== DG 18:2_18:2 ==

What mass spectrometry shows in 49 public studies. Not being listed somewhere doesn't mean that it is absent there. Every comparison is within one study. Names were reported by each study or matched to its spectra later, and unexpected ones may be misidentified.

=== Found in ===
- liver (Mus musculus) | 6 studies
- blood plasma (Mus musculus) | 6 studies
- blood plasma (Homo sapiens) | 5 studies
- left ventricle (Homo sapiens) | 2 studies
- MIA PaCa-2 cells (Homo sapiens) | 2 studies
- heart (Mus musculus) | 2 studies
- feces (Mus musculus) | 2 studies
- basal ganglia (Mus musculus) | 2 studies
- cerebellum (Mus musculus) | 2 studies
- cerebral cortex (Mus musculus) | 2 studies
- hippocampus (Mus musculus) | 2 studies
- hypothalamus (Mus musculus) | 2 studies
- medulla (Mus musculus) | 2 studies
- midbrain (Mus musculus) | 2 studies
- olfactory bulb (Mus musculus) | 2 studies
- pons (Mus musculus) | 2 studies
- thalamus (Mus musculus) | 2 studies
- liver tumor (Mus musculus) | 2 studies
- lung (Mus musculus) | 2 studies
- blood plasma (Rattus norvegicus) | 2 studies
- liver (Rattus norvegicus) | 2 studies
- aerial parts (Arabidopsis thaliana) | 1 study
- shoot (Arabidopsis thaliana) | 1 study
- blood serum (Bos taurus) | 1 study
- blood plasma (Canis lupus familiaris) | 1 study
- head (Drosophila melanogaster) | 1 study
- dried blood spots (Homo sapiens) | 1 study
- blood serum (Homo sapiens) | 1 study
- tongue (Homo sapiens) | 1 study
- bone (Homo sapiens) | 1 study
- adipose stem cells (Homo sapiens) | 1 study
- feces (Homo sapiens) | 1 study
- PANC-1 cells (Homo sapiens) | 1 study
- HT-1080 cells (Homo sapiens) | 1 study
- white adipose tissue (Homo sapiens) | 1 study
- adrenal gland (Mus musculus) | 1 study
- brown adipose tissue (Mus musculus) | 1 study
- ear skin (Mus musculus) | 1 study
- eye (Mus musculus) | 1 study
- kidney (Mus musculus) | 1 study
- skeletal muscle (Mus musculus) | 1 study
- small intestine (Mus musculus) | 1 study
- testis (Mus musculus) | 1 study
- white adipose tissue (Mus musculus) | 1 study
- cecal contents (Mus musculus) | 1 study
- cecal contents (Mus musculus with Clostridioides difficile) | 1 study
- retina (Mus musculus) | 1 study
- blood serum (Mus musculus) | 1 study
- lung (Mus musculus with Mycobacterium tuberculosis) | 1 study
- adipose tissue (Mus musculus) | 1 study
- inguinal adipose tissue (Mus musculus) | 1 study
- perigonadal adipose tissue (Mus musculus) | 1 study
- heart ventricle (Mus musculus) | 1 study
- pancreatic tumor cancer cells (Mus musculus) | 1 study
- perigonadal white adipose tissue (Mus musculus) | 1 study
- aerial parts (Oryza sativa) | 1 study
- blood serum (Rattus norvegicus) | 1 study
- gastrocnemius muscle (Rattus norvegicus) | 1 study
- heart (Rattus norvegicus) | 1 study
- kidney (Rattus norvegicus) | 1 study
- lung (Rattus norvegicus) | 1 study
- aerial parts (Solanum melongena) | 1 study

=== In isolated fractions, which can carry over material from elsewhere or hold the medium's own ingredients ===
- skeletal muscle, mitochondria (Homo sapiens) | 1 study
- heart, mitochondria (Mus musculus) | 1 study
- kidney cortex, mitochondria (Rattus norvegicus) | 1 study

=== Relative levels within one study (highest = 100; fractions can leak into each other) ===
- Mus musculus: pons 100, midbrain 80, cerebellum 76, olfactory bulb 54, down to basal ganglia 6

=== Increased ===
- night (ZT17) vs day (ZT5) in db/m mice, in EDTA blood plasma of 10-month-old male db/m mice: 2.9-fold (n=3)
- streptozotocin-induced diabetes (16 weeks) vs non-diabetic vehicle, in blood plasma of adult male FVB/NJ mice: 6.7-fold (n=6)
- infarct region 3 h after ischemia/reperfusion vs sham control, in left ventricle heart tissue of mice: 1.8-fold (n=6)
- border region 3 h after ischemia/reperfusion vs sham control, in left ventricle heart tissue of mice: 2-fold (n=6)
- Fads2 knockout vs wild type, in liver of 8-10 week old male C57BL/6J mice: 1.8-fold (n=3)
- maternal LPS (12 h) vs vehicle, in liver of female fetuses of C57BL/6JRj mice at gestation day 17: 1.6-fold (n=8)
- LPS (5 h) vs vehicle, in liver of pregnant mice at gestational day 17: 1.5-fold (n=7)
- adipocyte-specific HSL knockout vs control, in perigonadal white adipose tissue of adult mice: 22-fold (n=4)

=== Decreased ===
- swim training (4 weeks) vs non-swimming, in blood plasma of adult male FVB/N mice: 3-fold (n=6)
- alkylglycerol diet vs standard chow, in non-transgenic mice, in blood plasma of 26-week-old female mice: 1.8-fold (n=11)
- whole-body Gclc knockout vs wild type, both tamoxifen-treated, in serum of adult mice: 3.8-fold (n=4)
- colorectal cancer vs healthy controls, in human feces: 4.6-fold (n=30)
- infarct region 3 days after ischemia/reperfusion vs sham control, in left ventricle heart tissue of mice: 3.3-fold (n=6)
- border region 3 days after ischemia/reperfusion vs sham control, in left ventricle heart tissue of mice: 3.2-fold (n=6)
- alkylglycerol diet vs standard chow, in dilated cardiomyopathy, in ventricles of 26-week-old female mice: 2.3-fold (n=7)
- alkylglycerol diet vs standard chow, in non-transgenic mice, in ventricles of 26-week-old female mice: 2.7-fold (n=11)
- alkylglycerol diet vs standard chow, in dilated cardiomyopathy, in ventricles of 26-week-old male mice: 1.6-fold (n=8)
- alkylglycerol diet vs standard chow, in non-transgenic mice, in ventricles of 26-week-old male mice: 2.9-fold (n=7)
- daytime feeding vs night feeding, collected at ZT23, in liver of adult male C57BL/6 mice: 3-fold (n=3)
- 4 weeks after Mycobacterium tuberculosis infection vs uninfected, in lung of adult female BALB/c mice: 1.8-fold (n=6)
- 12 weeks after Mycobacterium tuberculosis infection vs uninfected, in lung of adult female BALB/c mice: 2.7-fold (n=5)

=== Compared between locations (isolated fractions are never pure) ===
- infarct vs remote region 3 days after ischemia/reperfusion, in left ventricle heart tissue of mice: 1.8-fold lower (n=6)